Title: Chlorocebus sabaeus Epidermal growth factor receptor pathway substrate 8 (EPS8) [A0A0D9R7J7]

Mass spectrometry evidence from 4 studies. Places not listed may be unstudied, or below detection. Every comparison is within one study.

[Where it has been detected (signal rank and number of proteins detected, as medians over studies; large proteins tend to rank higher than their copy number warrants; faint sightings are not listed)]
- Vero E6 cells: rank 1200 of 5100 (2 studies, 360 to 1900)
- Vero E6 cells (Chlorocebus sabaeus with Severe acute respiratory syndrome coronavirus 2): rank 1100 of 4400 (3 studies, 500 to 2000)
- COS-7 cells: rank 2300 of 7900 (1 study)